# rps4e, 30S ribosomal protein S4e, Haloferax volcanii

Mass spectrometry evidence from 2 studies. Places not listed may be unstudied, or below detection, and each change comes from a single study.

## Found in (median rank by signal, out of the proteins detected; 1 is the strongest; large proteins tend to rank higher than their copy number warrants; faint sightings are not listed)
  cultured cells  no. 3 of 2200 (1 study)

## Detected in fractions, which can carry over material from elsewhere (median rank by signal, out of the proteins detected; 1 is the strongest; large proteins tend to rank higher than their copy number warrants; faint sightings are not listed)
  cultured cells, membranes  no. 8 of 2200 (1 study)
  cultured cells, soluble fraction  no. 30 of 2200 (1 study)